Pdcl3 Phosducin-like protein 3 in Rattus norvegicus

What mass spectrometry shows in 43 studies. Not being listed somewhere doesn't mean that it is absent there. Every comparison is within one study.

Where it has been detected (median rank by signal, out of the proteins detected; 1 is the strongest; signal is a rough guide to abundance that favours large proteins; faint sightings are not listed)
* RCS cells  #680 of 3400 (1 study)
* primitive heart tube  #1100 of 7100 (1 study)
* INS-1 832/13 cells  #800 of 3200 (1 study)
* heart primordium  #1500 of 7200 (1 study)
* astrocytes  #1100 of 3700 (1 study)
* bone marrow mesenchymal stromal cells  #1600 of 7300 (1 study)
* lung  #1700 of 6400 (2 studies, 1500 to 1900)
* INS-1 cells  #1500 of 5000 (1 study)
* INS-1E cells  #1900 of 6300 (2 studies, 1100 to 2700)
* thymus  #1600 of 3800 (1 study)
* NR8383 cells  #2000 of 6000 (1 study)
* skeletal muscle  #1100 of 1700 (1 study)
* cardiomyocytes  #1800 of 4000 (3 studies, 1500 to 2100)
* heart  #1900 of 4200 (5 studies, 1000 to 2500)
* PC12 cells  #1800 of 3700 (2 studies, 1500 to 2100)
* spleen  #1600 of 2600 (1 study)
* cardiac fibroblasts  #1800 of 2800 (1 study)
* liver  #2200 of 3700 (1 study)
* kidney  #3200 of 7600 (2 studies, 2800 to 3600)
* atrial cardiomyocytes  #2600 of 4400 (1 study)
* heart left ventricle  #2300 of 3400 (3 studies, 1900 to 2300)
* spinal cord  #2800 of 4900 (3 studies, 1700 to 5000)
* nucleus accumbens  #2800 of 4600 (1 study)
* trigeminal ganglion  #2900 of 4800 (1 study)
* hippocampus  #3600 of 6800 (4 studies, 3000 to 5200)
* left ventricle  #3200 of 5400 (1 study)
* glomerulus  #3500 of 6200 (1 study)
* medial prefrontal cortex  #3000 of 4500 (1 study)
* right atrium  #3400 of 5700 (1 study)
* neurointermediate lobe of pituitary  #4000 of 7800 (1 study)
* cultured neuronal cells  #3700 of 6300 (1 study)
* kidney tubules  #3700 of 5900 (1 study)
* right ventricle  #3600 of 5300 (1 study)
* left atrium  #3800 of 5600 (1 study)

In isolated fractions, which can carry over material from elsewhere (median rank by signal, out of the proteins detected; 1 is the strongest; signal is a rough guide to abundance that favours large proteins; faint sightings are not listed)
* INS-1E cells, cytoplasm  #1300 of 6800 (1 study)

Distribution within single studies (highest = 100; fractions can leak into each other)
* fractions of INS-1E cells: cytoplasm 100, whole 35, nucleus 6, membranes 2

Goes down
* membrane-enriched fraction of rat L6 myoblast cell line differentiated into myotubes | 3 days of differentiation vs undifferentiated myoblasts | 1.3× (n=3)
* membrane-enriched fraction of rat L6 myoblast cell line differentiated into myotubes | 7-day myotubes vs undifferentiated myoblasts | 1.4× (n=3)

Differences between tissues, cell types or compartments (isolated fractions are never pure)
* Rattus norvegicus INS-1E cells | cytoplasm vs total lysate | 2.2× higher (n=3)
* Rattus norvegicus INS-1E cells | membrane fraction vs total lysate | 15× lower (n=3)
* Rattus norvegicus INS-1E cells | nucleus vs total lysate | 6.3× lower (n=3)
* Rattus norvegicus | skeletal muscle vs heart | 2.3× higher (n=8, technical repeats)